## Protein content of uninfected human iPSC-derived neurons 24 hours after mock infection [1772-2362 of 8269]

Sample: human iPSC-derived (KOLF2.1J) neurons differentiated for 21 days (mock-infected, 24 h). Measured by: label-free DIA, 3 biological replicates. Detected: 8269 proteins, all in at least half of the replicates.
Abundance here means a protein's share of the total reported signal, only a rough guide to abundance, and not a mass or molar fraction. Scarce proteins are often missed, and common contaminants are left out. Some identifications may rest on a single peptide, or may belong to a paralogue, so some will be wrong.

Gene name,Amount (ppm)
LSM14B,58
PYM1,58
RAB3GAP1,58
HMGA2,58
PPOX,58
FUBP1,58
MTHFD1L,58
DAAM1,58
PTPN11,58
SCFD1,58
NUCKS1,58
PHF24,58
ARHGAP22,58
GRK3/GRK2,58
SGTA,58
PGM1,58
WASF1,58
CSNK1E,58
NUDT5,58
VPS33A,58
USP10,58
CFAP20,57
RBM3,57
DLG4,57
ROBO2,57
DNAJC8,57
GET4,57
DCTN2,57
PTDSS1,57
LSM12,57
NOLC1,57
GIT1,57
STRN4,57
DIS3L2,57
MAP7D1,57
SRSF5,57
ZCCHC3,57
STUB1,57
PRUNE1,57
NDRG3,57
SMAD1/SMAD9,57
FKBP8,57
RASA1,57
CHMP1A,56
PICALM,56
PRPF6,56
RAB22A/RAB31,56
EXOC5,56
COX7C,56
RAB9A/RAB9B,56
EIF3K,56
RER1,56
ECPAS,56
HARS2,56
SLC12A2,56
IVD,56
SNRPF,56
FSD1L,56
CCDC6,56
PPP1R9B,56
ADD3,56
PPP2R2D,56
ATL2,56
AGPAT4,55
BAG6,55
ABCE1,55
PTMS,55
RAB11FIP2,55
MOB4,55
ISOC2,55
THAP5,55
ARL2,55
ACOT1/ACOT2,55
MRPS34,55
C8orf82,55
AKT1,55
FAM162A,55
ABLIM1,55
INPP1,55
GPC1,55
MRPL24,55
PIP5K1C,55
PPCS,55
STK39,55
EIF5B,55
NCK2,55
C11orf68,55
CCDC50,55
IGF2R,55
SMYD3,55
CPT2,55
PRPF40A,55
EML1,55
ETHE1,55
UBE2Q1,55
SEMA4D,55
MYL6,55
PRKCD,55
DMTN,55
RABIF,55
BMP2K/AAK1,54
UMPS,54
FAM169A,54
ACSL1,54
TACC2,54
TRAPPC4,54
STRN3,54
MSI2,54
PDE12,54
TMED5,54
CYB5B,54
LLGL1,54
MAPK8IP3,54
VPS4B,54
PGP,54
APOOL,54
NPC2,54
TNPO3,54
RTRAF,54
NRXN1,54
SGIP1,54
CD276,54
MRPL19,54
SRP54,54
EIF2B4,54
XPO5,54
MRPL1,54
SEC61B,54
NHLRC2,54
XPR1,54
MRPL22,54
KIF3B,53
CAMK2D,53
CBS,53
MRPS28,53
CLCN6,53
MRPS22,53
NDUFA2,53
THYN1,53
MRPL17,53
SLC4A8,53
RABGGTB,53
ARFGAP2,53
FTO,53
GRIP1,53
IPO4,53
TRIQK,53
SRGAP3,53
SLC5A6,53
RAE1,53
SF3A2,53
VPS36,53
SRRM2,53
MECP2,53
DUT,53
ADK,53
ELOVL5,53
OSBPL9,52
VANGL2,52
SMAD3/SMAD2,52
CBLB,52
TBCC,52
AGFG1,52
ITFG1,52
JUP,52
PRNP,52
MRPL37,52
MBLAC2,52
SPOCK2,52
NDUFB3,52
PQBP1,52
LIN7C,52
NCALD,52
MADD,52
PHPT1,52
NDUFB4,52
DTX3,52
VPS11,52
SRP72,52
GADD45GIP1,52
FNTA,52
DHX36,52
PPT1,52
PPP1R21,52
GGPS1,52
MAOA,52
TCOF1,52
NRDC,52
AGL,52
SMARCB1,52
ATP2B4,51
CHAT,51
CUL1,51
DTYMK,51
FLNA,51
WNK2,51
ELMO2,51
TRIM46,51
CEP41,51
TMEM63B,51
CNPY3,51
IGLON5,51
MTMR2,51
SF3B6,51
UNC119B/UNC119,51
CNOT1,51
PMPCB,51
PIGS,51
MRPS17,51
WIPF2,51
PTPN9,51
RALGAPB,51
NIT2,50
TMED4,50
CIAPIN1,50
DCLK2,50
EXOC7,50
CELF3/CELF4,50
CACNB3,50
RNPEP,50
PTBP1,50
SLC27A4,50
TM9SF4,50
DIAPH1,50
KIAA0930,50
MRPS9,50
FXR2,50
ADRM1,50
RELCH,50
LARS2,50
DOCK7,50
SCARB2,50
CAMKK2,49
AASS,49
GRK5,49
HECW1,49
ADSL,49
GMPPB,49
MAPK15,49
NUDCD1,49
BCS1L,49
SELENOH,49
FAF1,49
SBF1,49
DDI2,49
SLIRP,49
CHD2,49
WDR18,49
MSH2,49
TMED8,49
TXNDC9,49
CBL,49
SNX18,49
PHF5A,49
ACYP2,49
FHL1,49
LSM2,49
MTFR1L,49
TMOD1,49
SRR,49
TCEA1/TCEA2,49
EDC3,49
TENM4,49
KIF13A/KIF13B,49
UCHL5,49
RBM12,49
GMDS,49
PNN,49
DGUOK,48
VGF,48
ACSS2,48
RNF7,48
SCD5,48
EI24,48
LGALSL,48
TRIM71,48
MRPL11,48
SULT4A1,48
NUP93,48
PPM1G,48
PDP1,48
SH3GLB2,48
STX1A,48
ACADVL,48
MRPL47,48
IER3IP1,48
GCDH,48
TTC5,48
SLC22A17,48
DICER1,48
NUMA1,48
SRPRB,48
TM9SF3,47
ARID3B,47
ARMCX1,47
USP11,47
ABI1,47
DARS2,47
SLC1A2,47
SLC5A7,47
MOB1B/MOB1A,47
BCL7B/BCL7C/BCL7A,47
CBX3,47
MRPL41,47
DDX18,47
EMC3,47
VPS51,47
PLXNA2,47
YTHDF1/YTHDF3,47
CARS2,47
CAMK2A,47
SKIC8,47
CEPT1,47
CHCHD3,47
NAA50,47
MAPK12,47
CLCN3,47
MARCHF5,47
DDX42,47
SEMA3C,47
SYT5,47
MRPL16,47
EHD4/EHD3,47
SCAMP3,47
LSM3,47
CPOX,47
STX7,47
MSI1,47
UBLCP1,46
SEC13,46
VPS16,46
REM2,46
CRYZ,46
NAT14,46
RAP2A,46
SUMO1/SUMO1P1,46
NDUFA5,46
SEMA4C,46
SNX27,46
RPL39P5/RPL39,46
TRAPPC1,46
METAP1,46
MRPL39,46
ACAD9,46
GAR1,46
PREB,46
WIPI2,46
FBXO41,46
HDHD5,46
LAMTOR2,46
MAPK10,46
THSD7A,46
NCBP2,46
ARMC6,46
SPIN1,46
KIFAP3/UFL1,46
SMC3,46
IDH3B,46
MRPS18B,46
GABARAPL1,46
ACBD3,46
MRPL55,46
FIBP,46
C2CD5,46
EIF4G3,46
RUSF1,45
PIGK,45
PNPT1,45
LSM14A,45
RAP1A,45
CLUH,45
ATP13A1,45
ARSA,45
EMC7,45
HCFC1,45
GMPR2,45
SMAP2,45
GGA1,45
SAMHD1,45
PPP3CC,45
DCAKD,45
ARMC10,45
GOLT1B,45
PITPNB,45
PELP1,45
NDUFB7,45
GSN,45
MT-ND2,45
TCERG1,45
USP22,45
ADPRS,45
MRPL3,45
LRRFIP1,45
CPD,45
ITSN1,45
AGAP1,45
ACAA1,45
ARMC1,45
CHMP6,45
DAP3,45
GSTZ1,45
CAPN5,44
LAMTOR3,44
LBR,44
POLR2C,44
TMCO1,44
ANKMY2,44
PRKAG2/PRKAG1,44
ANXA7,44
ATP8A2,44
SCD,44
IK,44
PTPRF,44
RRAGA/RRAGB,44
SCN3B,44
PUDP,44
SF3A3,44
UROD,44
NME3,44
KIF5A,44
OPA3,44
OCRL,44
STK3/STK4,44
PRKAA1,44
TMSB4X,44
IQSEC1,44
SCN4A/SCN1A/SCN8A/…,44
NSUN2,44
RAP2B,44
FRK,44
RUFY2,43
ARHGAP21,43
SLC30A9,43
PANX1,43
LRSAM1,43
MRPS5,43
LRPAP1,43
FYTTD1,43
SNRNP40,43
COX6B1,43
SPAST,43
KCNQ2,43
HID1,43
TANC2,43
CDC5L,43
SLC29A1,43
TEX10,43
CLPP,43
ERI3,43
FLAD1,43
RPA3,43
UBXN1,43
CD81,43
UNC13A,43
EDF1,43
XRCC1,43
MVB12B,43
NARS2,43
MAST1,43
EFNB3,43
SEZ6L2,43
MTHFD2,43
NASP,43
EXOC6B,43
TRNT1,43
TTBK1,43
PEX11B,43
GTF2F2,43
PDE2A,43
PITRM1,42
AK2,42
GYS1,42
CDH4,42
TUBG1,42
KIAA0513,42
CHMP3,42
MRPL38,42
CHLSN,42
STAU2,42
AGTPBP1,42
HMOX2,42
HSD17B7,42
RBM17,42
TMX3,42
TBCE,42
G6PC3,42
UFC1,42
KDM1A,42
WASHC5,42
RPL37AP8/RPL37A,42
MTMR9,42
ENO3,42
ARVCF,42
CNTNAP2,42
MRPS7,42
ASIC1,42
ABCF1,42
CPEB4,42
PTPN23,42
GALNT2,42
GBA1,42
HABP4,42
CYGB,42
SULF2,42
EXOG,42
FERMT2/FERMT1,42
NDUFV2,42
CLVS2,41
AUH,41
SYN3,41
IGFBPL1,41
SEC24B,41
ASAP1,41
IMPDH1,41
DAB2IP,41
PTCD3,41
SEPTIN8,41
MANF,41
DST,41
CHID1,41
SLC38A1,41
MTAP,41
JPT1,41
CAMSAP1,41
C11orf54,41
TBC1D13,41
ME3,41
PDCD5,41
VPS13C,41
SEC62,41
UBE4B,41
CAMK1D,41
SLK,41
CHN1,41
CD63,41
PGAM2,41
ATXN7L3B,41
USP15,41
PCK2,41
WDR48,41
ANP32E,41
ITM2B,41
CAMSAP2,41
TMEFF2,41
MRPS10,41
SRI,41
FNTB,41
SELENOT,41
NUP155,41
CZIB,41
MB21D2,41
DRG1,41
TRAPPC3,40
THUMPD1,40
ZFR,40
CLPB,40
MT-ND5,40
PPP6R3,40
GLMN,40
SYN2,40
NAA10,40
CSNK1G2/CSNK1G1/CSNK1G3,40
TMEM163,40
PDK1,40
NTPCR,40
KRT8,40
SKP1,40
UNC5C,40
MCAM,40
REPS1,40
TRAPPC5,40
COX20,40
ANGPTL1/ANGPTL2,40
MRPL15,40
NLGN4X/NLGN4Y,40
EPHB3,40
NDUFC2,40
MFSD10,40
PDHX,40
AAGAB,40
GTF2F1,40
CACNA2D2,40
SCYL2,40
PRPF31,40
PITPNM1,40
CTIF,40
CHTOP,40
PLCD1,40
MRPS16,40
PPIF,40
LAS1L,40